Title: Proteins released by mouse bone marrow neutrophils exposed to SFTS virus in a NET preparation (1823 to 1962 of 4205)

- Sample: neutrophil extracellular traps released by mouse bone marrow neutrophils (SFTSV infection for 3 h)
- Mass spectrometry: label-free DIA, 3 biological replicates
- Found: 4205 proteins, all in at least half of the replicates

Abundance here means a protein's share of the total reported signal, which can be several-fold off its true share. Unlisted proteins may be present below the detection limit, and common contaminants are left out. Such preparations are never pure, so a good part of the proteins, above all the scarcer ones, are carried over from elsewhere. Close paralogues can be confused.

symbol	description	share (ppm)
Acsl1	Long-chain-fatty-acid--CoA ligase 1	48
Cox4i1	Cytochrome c oxidase subunit 4 isoform 1, mitochondrial	48
Abce1	ATP-binding cassette sub-family E member 1	48
Rnf213	E3 ubiquitin-protein ligase RNF213	48
Dnajc9	DnaJ homolog subfamily C member 9	48
Ube2r2	Ubiquitin-conjugating enzyme E2 R2	48
Arhgef2	Rho guanine nucleotide exchange factor 2	48
Dnajc13	DnaJ heat shock protein family (Hsp40) member C13	48
Ttn	Titin	48
Etfb	Electron transfer flavoprotein subunit beta	48
Hmgn5	High mobility group nucleosome-binding domain-containing protein 5	48
Ppm1b	Protein phosphatase 1B	48
Agrn	Agrin	48
Vps4a	Vacuolar protein sorting-associated protein 4A	48
Prkd2	Serine/threonine-protein kinase D2	48
Dctn3	Dynactin subunit 3	48
Plekhf2	Pleckstrin homology domain-containing family F member 2	48
Wdr81	WD repeat-containing protein 81	48
Snrpa	U1 small nuclear ribonucleoprotein A	48
Dnah3	Dynein axonemal heavy chain 3	48
Gabpb1	GA-binding protein subunit beta-1	47
Necap1	Adaptin ear-binding coat-associated protein 1	47
Xrn2	5'-3' exoribonuclease 2	47
Naxd	ATP-dependent (S)-NAD(P)H-hydrate dehydratase	47
Cbr1	Carbonyl reductase [NADPH] 1	47
Ppp3r1	Calcineurin subunit B type 1	47
Prkacb	cAMP-dependent protein kinase catalytic subunit beta	47
Lap3	Cytosol aminopeptidase	47
Aga	N(4)-(beta-N-acetylglucosaminyl)-L-asparaginase	47
Hdgfl2	Hepatoma-derived growth factor-related protein 2	47
Ifitm3	Interferon-induced transmembrane protein 3	47
Pcyt2	Ethanolamine-phosphate cytidylyltransferase	47
Ash2l	Set1/Ash2 histone methyltransferase complex subunit ASH2	47
Hmbs	Porphobilinogen deaminase	47
Fnta	Protein farnesyltransferase/geranylgeranyltransferase type-1 subunit alpha	47
Rragc	Ras-related GTP-binding protein C	47
Psmg1	Proteasome assembly chaperone 1	47
Cmas	N-acylneuraminate cytidylyltransferase	47
Vapa	Vesicle-associated membrane protein-associated protein A	47
Map4k4	Mitogen-activated protein kinase kinase kinase kinase 4	47
Fyb1	FYN-binding protein 1	47
Cdh13	Cadherin-13	47
Mapk13	Mitogen-activated protein kinase 13	47
Rbp1	Retinol-binding protein 1	47
Tmed10	Transmembrane emp24 domain-containing protein 10	47
Prkag1	5'-AMP-activated protein kinase subunit gamma-1	47
Alcam	CD166 antigen	47
Map2k2	Dual specificity mitogen-activated protein kinase kinase 2	47
U2surp	U2 snRNP-associated SURP motif-containing protein	47
Rpn1	Dolichyl-diphosphooligosaccharide--protein glycosyltransferase subunit 1	47
Bhmt	Betaine--homocysteine S-methyltransferase 1	47
Caprin1	Caprin-1	47
Wdfy2	WD repeat and FYVE domain-containing protein 2	47
Pin1	Peptidyl-prolyl cis-trans isomerase NIMA-interacting 1	47
Trip12	E3 ubiquitin-protein ligase TRIP12	47
Cstf1	Cleavage stimulation factor subunit 1	47
Tgm2	Protein-glutamine gamma-glutamyltransferase 2	47
Me2	NAD-dependent malic enzyme, mitochondrial	47
Pnp2	Purine nucleoside phosphorylase	46
Smarcb1	SWI/SNF-related matrix-associated actin-dependent regulator of chromatin subfamily B member 1	46
Srek1	Splicing regulatory glutamine/lysine-rich protein 1	46
Frg1	Protein FRG1	46
Efl1	Elongation factor-like GTPase 1	46
Mtmr3	Phosphatidylinositol-3,5-bisphosphate 3-phosphatase MTMR3	46
Mki67	Proliferation marker protein Ki-67	46
Pnpo	Pyridoxine-5'-phosphate oxidase	46
Ifit1	Antiviral innate immune response effector IFIT1	46
Drg2	Developmentally-regulated GTP-binding protein 2	46
Tsc22d4	TSC22 domain family protein 4	46
Themis2	Protein THEMIS2	46
Gstp1	Glutathione S-transferase P 1	46
Rnaseh2b	Ribonuclease H2 subunit B	46
Synj1	Synaptojanin-1	46
Ube2e1/Ube2e3/Ube2e2	Ubiquitin-conjugating enzyme E2 E1	46
Gpd1	Glycerol-3-phosphate dehydrogenase [NAD(+)], cytoplasmic	46
Sra1	Steroid receptor RNA activator 1	46
Nudcd2	NudC domain-containing protein 2	46
Dkc1	H/ACA ribonucleoprotein complex subunit DKC1	46
Kbtbd7	Kelch repeat and BTB (POZ) domain containing 7	46
Tubg1	Tubulin gamma-1 chain	46
Mafg	Transcription factor MafG	46
Ubl4a	Ubiquitin-like protein 4A	46
Nid1	Nidogen-1	46
Fto	Alpha-ketoglutarate-dependent dioxygenase FTO	46
Npepl1	Probable aminopeptidase NPEPL1	46
Ddx21	Nucleolar RNA helicase 2	46
Itgad	Integrin alpha-D	46
Nagk	N-acetyl-D-glucosamine kinase	46
Idh3a	Isocitrate dehydrogenase [NAD] subunit alpha, mitochondrial	45
Gtf2f1	General transcription factor IIF subunit 1	45
Bst1	ADP-ribosyl cyclase/cyclic ADP-ribose hydrolase 2	45
Rufy1	RUN and FYVE domain-containing protein 1	45
Ptk2b	Protein-tyrosine kinase 2-beta	45
Arap3	Arf-GAP with Rho-GAP domain, ANK repeat and PH domain-containing protein 3	45
Trnt1	CCA tRNA nucleotidyltransferase 1, mitochondrial	45
Ilkap	Integrin-linked kinase-associated serine/threonine phosphatase 2C	45
Ccn1	CCN family member 1	45
Srp14	Signal recognition particle 14 kDa protein	45
Nxn	Nucleoredoxin	45
Ckap4	Cytoskeleton-associated protein 4	45
Celf2	CUGBP Elav-like family member 2	45
Nit1	Deaminated glutathione amidase	45
Tsg101	Tumor susceptibility gene 101 protein	45
Strn	Striatin	45
Creb1	Cyclic AMP-responsive element-binding protein 1	45
Rpa2	Replication protein A 32 kDa subunit	45
Rasgrp2	RAS guanyl-releasing protein 2	45
Srp68	Signal recognition particle subunit SRP68	45
Pef1	Peflin	45
Epb41l2	Band 4.1-like protein 2	44
Fga	Fibrinogen alpha chain	44
Mocos	Molybdenum cofactor sulfurase	44
Usp4	Ubiquitin carboxyl-terminal hydrolase 4	44
Vps18	Vacuolar protein sorting-associated protein 18 homolog	44
Morc3	MORC family CW-type zinc finger protein 3	44
Helb	DNA helicase B	44
Dctn4	Dynactin subunit 4	44
Surf4	Surfeit locus protein 4	44
Samd9l	Sterile alpha motif domain-containing protein 9-like	44
Pxn	Paxillin	44
Dock11	Dedicator of cytokinesis protein 11	44
Kcmf1	E3 ubiquitin-protein ligase KCMF1	44
Bsg	Basigin	44
Btk	Tyrosine-protein kinase BTK	44
Dnajc10	DnaJ homolog subfamily C member 10	43
Wdr37	WD repeat-containing protein 37	43
Tab1	TGF-beta-activated kinase 1 and MAP3K7-binding protein 1	43
Ccdc9	Coiled-coil domain-containing protein 9	43
Mapk9	Mitogen-activated protein kinase 9	43
Dpysl2	Dihydropyrimidinase-related protein 2	43
Glg1	Golgi apparatus protein 1	43
Pdlim4	PDZ and LIM domain protein 4	43
1700010I14Rik	RIKEN cDNA 1700010I14 gene	43
Eno3	Beta-enolase	43
Rnaseh2a	Ribonuclease H2 subunit A	43
Echs1	Enoyl-CoA hydratase, mitochondrial	43
Anks1a	Ankyrin repeat and SAM domain-containing protein 1A	43
Usp47	Ubiquitin carboxyl-terminal hydrolase 47	43
Serpina1e	Alpha-1-antitrypsin 1-5	43
Snx9	Sorting nexin-9	43